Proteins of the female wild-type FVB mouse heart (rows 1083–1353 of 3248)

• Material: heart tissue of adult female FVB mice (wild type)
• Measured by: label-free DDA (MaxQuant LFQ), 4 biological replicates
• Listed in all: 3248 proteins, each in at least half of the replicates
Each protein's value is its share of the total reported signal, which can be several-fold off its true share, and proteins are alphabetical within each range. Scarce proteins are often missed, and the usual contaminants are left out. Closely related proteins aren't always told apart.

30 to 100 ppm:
Abhd10 (Palmitoyl-protein thioesterase ABHD10, mitochondrial) [Q6PE15]; Abhd16a (Phosphatidylserine lipase ABHD16A) [Q9Z1Q2]; Actr2 (Actin-related protein 2) [P61161]; Acy3 (N-acyl-aromatic-L-amino acid amidohydrolase (carboxylate-forming)) [Q91XE4]; Adck1 (AarF domain-containing protein kinase 1) [Q9D0L4]; Adh1 (Alcohol dehydrogenase 1) [P00329]; Afdn (Afadin) [Q9QZQ1]; Agpat3 (1-acyl-sn-glycerol-3-phosphate acyltransferase gamma) [Q9D517].
Ahcy (Adenosylhomocysteinase) [P50247]; Ahsa1 (Activator of 90 kDa heat shock protein ATPase homolog 1) [Q8BK64]; Akap1 (A-kinase anchor protein 1, mitochondrial) [O08715]; Akap12 (A-kinase anchor protein 12) [Q9WTQ5]; Akr1a1 (Aldo-keto reductase family 1 member A1) [Q9JII6]; Aldh9a1 (4-trimethylaminobutyraldehyde dehydrogenase) [Q9JLJ2]; Aldob (Fructose-bisphosphate aldolase B) [Q91Y97]; Ank3 (Ankyrin-3) [G5E8K5].
Ap2a2 (AP-2 complex subunit alpha-2) [P17427]; Ap3d1 (AP-3 complex subunit delta-1) [O54774]; Apmap (Adipocyte plasma membrane-associated protein) [Q9D7N9]; Apoc1 (Apolipoprotein C-I) [P34928]; Arhgap26 (Rho GTPase-activating protein 26) [Q6ZQ82]; Arpc2 (Actin-related protein 2/3 complex subunit 2) [Q9CVB6]; As3mt (Arsenite methyltransferase) [Q91WU5]; Asph (Aspartyl/asparaginyl beta-hydroxylase) [Q8BSY0].
Aspn (Asporin) [Q99MQ4]; Atox1 (Copper transport protein ATOX1) [O08997]; Atp1b3 (Sodium/potassium-transporting ATPase subunit beta-3) [P97370]; Atp2a3 (Sarcoplasmic/endoplasmic reticulum calcium ATPase 3) [Q64518]; Atp6v0d1 (V-type proton ATPase subunit d 1) [P51863]; Banf1 (Barrier-to-autointegration factor) [O54962]; Blvra (Biliverdin reductase A) [Q9CY64]; Capns1 (Calpain small subunit 1) [O88456].
Cars2 (Probable cysteine--tRNA ligase, mitochondrial) [Q8BYM8]; Cast (Calpastatin) [P51125]; Cdv3 (Protein CDV3) [Q4VAA2]; Cep162 (Centrosomal protein of 162 kDa) [Q6ZQ06]; Cfb (Complement factor B) [P04186]; Cfh (Complement factor H) [P06909]; Cftr (Cystic fibrosis transmembrane conductance regulator) [P26361]; Chchd4 (Mitochondrial intermembrane space import and assembly protein 40) [Q8VEA4].
Chchd6 (MICOS complex subunit Mic25) [Q91VN4]; Ckap4 (Cytoskeleton-associated protein 4) [Q8BMK4]; Ckap5 (Cytoskeleton-associated protein 5) [A2AGT5]; Clasp1 (CLIP-associating protein 1) [Q80TV8]; Clic1 (Chloride intracellular channel protein 1) [Q9Z1Q5]; Clpp (ATP-dependent Clp protease proteolytic subunit, mitochondrial) [O88696]; Cndp2 (Cytosolic non-specific dipeptidase) [Q9D1A2]; Coa6 (Cytochrome c oxidase assembly factor 6 homolog) [Q8BGD8].
Col5a1 (Collagen alpha-1(V) chain) [O88207]; Comtd1 (Catechol O-methyltransferase domain-containing protein 1) [Q8BIG7]; Coro6 (Coronin-6) [Q920M5]; Cox7a2 (Cytochrome c oxidase subunit 7A2, mitochondrial) [P48771]; Cox7c (Cytochrome c oxidase subunit 7C, mitochondrial) [P17665]; Cryz (Quinone oxidoreductase) [P47199]; Csnk2a1 (Casein kinase II subunit alpha) [Q60737]; Csrp1 (Cysteine and glycine-rich protein 1) [P97315].
Ctnnd1 (Catenin delta-1) [P30999]; Ctps1 (CTP synthase 1) [P70698]; Ctsb (Cathepsin B) [P10605]; Cttn (Src substrate cortactin) [Q60598]; Ddah2 (Putative hydrolase DDAH2) [Q99LD8]; Ddb1 (DNA damage-binding protein 1) [Q3U1J4]; Ddx17 (Probable ATP-dependent RNA helicase DDX17) [Q501J6]; Dhrs7c (Dehydrogenase/reductase SDR family member 7C) [Q8CHS7].
Dmac2l (ATP synthase subunit s, mitochondrial) [Q9CRA7]; Dmpk (Myotonin-protein kinase) [P54265]; Dnajb6 (DnaJ homolog subfamily B member 6) [O54946]; Dnajc11 (DnaJ homolog subfamily C member 11) [Q5U458]; Dnajc19 (Mitochondrial import inner membrane translocase subunit TIM14) [Q9CQV7]; Dpysl3 (Dihydropyrimidinase-related protein 3) [Q62188]; Dstn (Destrin) [Q9R0P5]; Dusp3 (Dual specificity protein phosphatase 3) [Q9D7X3].
Eea1 (Early endosome antigen 1) [Q8BL66]; Eif2a (Eukaryotic translation initiation factor 2A) [Q8BJW6]; Eif2s3x (Eukaryotic translation initiation factor 2 subunit 3, X-linked) [Q9Z0N1]; Eif3d (Eukaryotic translation initiation factor 3 subunit D) [O70194]; Eif3e (Eukaryotic translation initiation factor 3 subunit E) [P60229]; Eif3f (Eukaryotic translation initiation factor 3 subunit F) [Q9DCH4]; Eif3i (Eukaryotic translation initiation factor 3 subunit I) [Q9QZD9]; Eif4a3 (Eukaryotic initiation factor 4A-III) [Q91VC3].
Eif4g2 (Eukaryotic translation initiation factor 4 gamma 2) [G3XA17]; Eloc (Elongin-C) [P83940]; Eno2 (Gamma-enolase) [P17183]; Epb41l2 (Band 4.1-like protein 2) [O70318]; Erh (Enhancer of rudimentary homolog) [P84089]; Erp29 (Endoplasmic reticulum resident protein 29) [P57759]; Erp44 (Endoplasmic reticulum resident protein 44) [Q9D1Q6]; Fbp2 (Fructose-1,6-bisphosphatase isozyme 2) [P70695].
Fbxo40 (F-box only protein 40) [P62932]; Fdx1 (Adrenodoxin, mitochondrial) [P46656]; Fdxr (NADPH:adrenodoxin oxidoreductase, mitochondrial) [Q61578]; Fis1 (Mitochondrial fission 1 protein) [Q9CQ92]; Fkbp1a (Peptidyl-prolyl cis-trans isomerase FKBP1A) [P26883]; Fn3k (Fructosamine-3-kinase) [Q9ER35]; Fubp1 (Far upstream element-binding protein 1) [Q91WJ8]; Fundc2 (FUN14 domain-containing protein 2) [Q9D6K8].
Get3 (ATPase GET3) [O54984]; Gfm2 (Ribosome-releasing factor 2, mitochondrial) [Q8R2Q4]; Glo1 (Lactoylglutathione lyase) [Q9CPU0]; Glul (Glutamine synthetase) [P15105]; Gnas (Guanine nucleotide-binding protein G(s) subunit alpha isoforms short) [P63094]; Gp1bb (Platelet glycoprotein Ib beta chain) [P56400]; Gpd2 (Glycerol-3-phosphate dehydrogenase, mitochondrial) [Q64521]; H2-K1 (H-2 class I histocompatibility antigen, K-W28 alpha chain) [P03991].
Hars1 (Histidine--tRNA ligase, cytoplasmic) [Q61035]; Hdlbp (Vigilin) [Q8VDJ3]; Hmox2 (Heme oxygenase 2) [O70252]; Hnrnpab (Heterogeneous nuclear ribonucleoprotein A/B) [Q99020]; Hnrnpc (Heterogeneous nuclear ribonucleoproteins C1/C2) [Q9Z204]; Hnrnpf (Heterogeneous nuclear ribonucleoprotein F) [Q9Z2X1]; Hspa1a/Hspa1b (Heat shock 70 kDa protein 1A) [Q61696]; Hsph1 (Heat shock protein 105 kDa) [Q61699].
Huwe1 (E3 ubiquitin-protein ligase HUWE1) [Q7TMY8]; Ide (Insulin-degrading enzyme) [Q9JHR7]; Ighg2b (Immunoglobulin heavy constant gamma 2B) [P01867]; Inhca (Inhibitor of carbonic anhydrase) [Q9DBD0]; Ipo5 (Importin-5) [Q8BKC5]; Isca2 (Iron-sulfur cluster assembly 2 homolog, mitochondrial) [Q9DCB8]; Itga8 (Integrin alpha-8) [A2ARA8]; Kank2 (KN motif and ankyrin repeat domain-containing protein 2) [Q8BX02].
Khsrp (Far upstream element-binding protein 2) [Q3U0V1]; Lancl1 (Glutathione S-transferase LANCL1) [O89112]; Lars2 (Probable leucine--tRNA ligase, mitochondrial) [Q8VDC0]; Lasp1 (LIM and SH3 domain protein 1) [Q61792]; Lclat1 (Lysocardiolipin acyltransferase 1) [Q3UN02]; Lmcd1 (LIM and cysteine-rich domains protein 1) [Q8VEE1]; Lrrc59 (Leucine-rich repeat-containing protein 59) [Q922Q8]; Lzic (Protein LZIC) [Q8K3C3].
Map3k20 (Mitogen-activated protein kinase kinase kinase 20) [Q9ESL4]; Map7d1 (MAP7 domain-containing protein 1) [A2AJI0]; Mapk14 (Mitogen-activated protein kinase 14) [P47811]; Mapk3 (Mitogen-activated protein kinase 3) [Q63844]; Mapre1 (Microtubule-associated protein RP/EB family member 1) [Q61166]; Mars1 (Methionine--tRNA ligase, cytoplasmic) [Q68FL6]; Mavs (Mitochondrial antiviral-signaling protein) [Q8VCF0]; Mbnl2 (Muscleblind-like protein 2) [Q8C181].
Me1 (NADP-dependent malic enzyme) [P06801]; Memo1 (Protein MEMO1) [Q91VH6]; Mfn1 (Mitofusin-1) [Q811U4]; Mipep (Mitochondrial intermediate peptidase) [A6H611]; Mix23 (Protein MIX23) [Q8R3Q6]; Mmaa (Methylmalonic aciduria type A homolog, mitochondrial) [Q8C7H1]; Mrpl10 (Large ribosomal subunit protein uL10m) [Q3TBW2]; Mrpl14 (Large ribosomal subunit protein uL14m) [Q9D1I6].
Mrpl16 (Large ribosomal subunit protein uL16m) [Q99N93]; Mrpl40 (Large ribosomal subunit protein mL40) [Q9Z2Q5]; Mrpl50 (Large ribosomal subunit protein mL50) [Q8VDT9]; Mrps31 (Small ribosomal subunit protein mS31) [Q61733]; Mrps5 (Small ribosomal subunit protein uS5m) [Q99N87]; Mrps7 (Small ribosomal subunit protein uS7m) [Q80X85]; Mrps9 (Small ribosomal subunit protein uS9m) [Q9D7N3]; Mterf2 (Transcription termination factor 2, mitochondrial) [Q8BKY8].
Mtfr1l (Mitochondrial fission regulator 1-like) [Q9CWE0]; Mtx1 (Metaxin-1) [P47802]; Myl12a (Myosin, light chain 12A, regulatory, non-sarcomeric) [Q6ZWQ9]; Myl4 (Myosin light chain 4) [P09541]; Mylk (Myosin light chain kinase, smooth muscle) [Q6PDN3]; Napa (Alpha-soluble NSF attachment protein) [Q9DB05]; Ndufv3 (NADH:ubiquinone oxidoreductase core subunit V3) [Q3U422]; Nit2 (Omega-amidase NIT2) [Q9JHW2].
Nmt1 (Glycylpeptide N-tetradecanoyltransferase 1) [O70310]; Nploc4 (Nuclear protein localization protein 4 homolog) [P60670]; Nqo1 (NAD(P)H dehydrogenase [quinone] 1) [Q64669]; Nubpl (Iron-sulfur cluster transfer protein NUBPL) [Q9CWD8]; Nudc (Nuclear migration protein nudC) [O35685]; Nup205 (Nucleoporin 205) [B9EJ54]; Nutf2 (Nuclear transport factor 2) [P61971]; Pabpc1 (Polyadenylate-binding protein 1) [P29341].
Pafah1b1 (Platelet-activating factor acetylhydrolase IB subunit beta) [P63005]; Pak2 (Serine/threonine-protein kinase PAK 2) [Q8CIN4]; Pank4 (4'-phosphopantetheine phosphatase) [Q80YV4]; Pbxip1 (Pre-B-cell leukemia transcription factor-interacting protein 1) [Q3TVI8]; Pde2a (cGMP-dependent 3',5'-cyclic phosphodiesterase) [Q922S4]; Pfkp (ATP-dependent 6-phosphofructokinase, platelet type) [Q9WUA3]; Pi4ka (Phosphatidylinositol 4-kinase alpha) [E9Q3L2]; Picalm (Phosphatidylinositol-binding clathrin assembly protein) [Q7M6Y3].
Pitpna (Phosphatidylinositol transfer protein alpha isoform) [P53810]; Plaa (Phospholipase A-2-activating protein) [P27612]; Plek (Pleckstrin) [Q9JHK5]; Podxl (Podocalyxin) [Q9R0M4]; Ppip5k2 (Inositol hexakisphosphate and diphosphoinositol-pentakisphosphate kinase 2) [Q6ZQB6]; Ppm1a (Protein phosphatase 1A) [P49443]; Ppp1r14c (Protein phosphatase 1 regulatory subunit 14C) [Q8R4S0]; Ppp2ca/Ppp2cb (Serine/threonine-protein phosphatase 2A catalytic subunit alpha isoform) [P63330].
Ppp2r5a (Serine/threonine-protein phosphatase 2A 56 kDa regulatory subunit alpha isoform) [Q6PD03]; Ppp3ca (Protein phosphatase 3 catalytic subunit alpha) [P63328]; Ppt1 (Palmitoyl-protein thioesterase 1) [O88531]; Prune1 (Exopolyphosphatase PRUNE1) [Q8BIW1]; Prxl2b (Prostamide/prostaglandin F synthase) [Q9DB60]; Psmb10 (Proteasome subunit beta type-10) [O35955]; Psmb6 (Proteasome subunit beta type-6) [Q60692]; Psmb7 (Proteasome subunit beta type-7) [P70195].
Psmd12 (26S proteasome non-ATPase regulatory subunit 12) [Q9D8W5]; Psme2 (Proteasome activator complex subunit 2) [P97372]; Ptcd3 (Small ribosomal subunit protein mS39) [Q14C51]; Pxn (Paxillin) [Q8VI36]; Qars1 (Glutamine--tRNA ligase) [Q8BML9]; Rab10 (Ras-related protein Rab-10) [P61027]; Rab12 (Ras-related protein Rab-12) [P35283]; Rab14 (Ras-related protein Rab-14) [Q91V41].
Rala (Ras-related protein Ral-A) [P63321]; Rap1a (Ras-related protein Rap-1A) [P62835]; Rasip1 (Ras-interacting protein 1) [Q3U0S6]; Rbm38/Rbm24 (RNA-binding protein 38) [Q62176]; Rbms1 (RNA-binding motif, single-stranded-interacting protein 1) [Q91W59]; Rbpms (RNA-binding protein with multiple splicing) [Q9WVB0]; Rhot1 (Mitochondrial Rho GTPase 1) [Q8BG51]; Rida (2-iminobutanoate/2-iminopropanoate deaminase) [P52760].
Rnf213 (E3 ubiquitin-protein ligase RNF213) [E9Q555]; Rpl10/Rpl10l (Large ribosomal subunit protein uL16) [Q6ZWV3]; Rpl14 (Large ribosomal subunit protein eL14) [Q9CR57]; Rpl19 (Large ribosomal subunit protein eL19) [P84099]; Rpl21 (Large ribosomal subunit protein eL21) [O09167]; Rpl22 (Large ribosomal subunit protein eL22) [P67984]; Rpl26 (Large ribosomal subunit protein uL24) [P61255]; Rpl32 (Large ribosomal subunit protein eL32) [P62911].
Rpn1 (Dolichyl-diphosphooligosaccharide--protein glycosyltransferase subunit 1) [Q91YQ5]; Rps15 (Small ribosomal subunit protein uS19) [P62843]; Rtn4 (Reticulon-4) [Q99P72]; RTRAF (RNA transcription, translation and transport factor protein) [Q9CQE8]; S100a13 (Protein S100-A13) [P97352]; Sacm1l (Phosphatidylinositol-3-phosphatase SAC1) [Q9EP69]; Sarnp (SAP domain-containing ribonucleoprotein) [Q9D1J3]; Sdhaf2 (Succinate dehydrogenase assembly factor 2, mitochondrial) [Q8C6I2].
Septin11 (Septin-11) [Q8C1B7]; Septin2 (Septin-2) [P42208]; Serpina1b (Alpha-1-antitrypsin 1-2) [P22599]; Serpinb1a (Leukocyte elastase inhibitor A) [Q9D154]; Sh3glb1 (Endophilin-B1) [Q9JK48]; Shmt2 (Serine hydroxymethyltransferase, mitochondrial) [Q9CZN7]; Slc12a7 (Solute carrier family 12 member 7) [Q9WVL3]; Slc44a2 (Choline transporter-like protein 2) [Q8BY89].
Smim20 (Small integral membrane protein 20) [D3Z7Q2]; Snx2 (Sorting nexin-2) [Q9CWK8]; Sri (Sorcin) [Q6P069]; Srsf3 (Serine/arginine-rich splicing factor 3) [P84104]; Srsf7 (Serine/arginine-rich splicing factor 7) [Q8BL97]; Ssbp1 (Single-stranded DNA-binding protein, mitochondrial) [Q9CYR0]; Stat3 (Signal transducer and activator of transcription 3) [P42227]; Steap3 (Metalloreductase STEAP3) [Q8CI59].
Stk24 (Serine/threonine-protein kinase 24) [Q99KH8]; Suox (Sulfite oxidase, mitochondrial) [Q8R086]; Supv3l1 (ATP-dependent RNA helicase SUPV3L1, mitochondrial) [Q80YD1]; Syne1 (Nesprin-1) [Q6ZWR6]; Tapbp (Tapasin) [Q9R233]; Tardbp (TAR DNA-binding protein 43) [Q921F2]; Tars1 (Threonine--tRNA ligase 1, cytoplasmic) [Q9D0R2]; Tbca (Tubulin-specific chaperone A) [P48428].
Tha1 (L-threonine aldolase) [Q6XPS7]; Tiprl (TIP41-like protein) [Q8BH58]; Tjp1 (Tight junction protein 1) [P39447]; Tmem143 (Transmembrane protein 143) [Q8VD26]; Tmod4 (Tropomodulin-4) [Q9JLH8]; Tns2 (Tensin-2) [Q8CGB6]; Tom1l2 (TOM1-like protein 2) [Q5SRX1]; Tomm40 (Mitochondrial import receptor subunit TOM40 homolog) [Q9QYA2].
Tpd52l2 (Tumor protein D54) [Q9CYZ2]; Tppp3 (Tubulin polymerization-promoting protein family member 3) [Q9CRB6]; Treml1 (Trem-like transcript 1 protein) [Q8K558]; Tubb2a (Tubulin beta-2A chain) [Q7TMM9]; Txndc17 (Thioredoxin domain-containing protein 17) [Q9CQM5]; Ube2d3/Ube2d2 (Ubiquitin-conjugating enzyme E2 D3) [P61079]; Ubr4 (E3 ubiquitin-protein ligase UBR4) [A2AN08]; Uggt1 (UDP-glucose:glycoprotein glucosyltransferase 1) [Q6P5E4].
Usp14 (Ubiquitin carboxyl-terminal hydrolase 14) [Q9JMA1]; Utrn (Utrophin) [E9Q6R7]; Vapa (Vesicle-associated membrane protein-associated protein A) [Q9WV55]; Vps13c (Intermembrane lipid transfer protein VPS13C) [Q8BX70]; Washc4 (WASH complex subunit 4) [Q3UMB9]; Yars2 (Tyrosine--tRNA ligase, mitochondrial) [Q8BYL4]; Ywhab (14-3-3 protein beta/alpha) [Q9CQV8].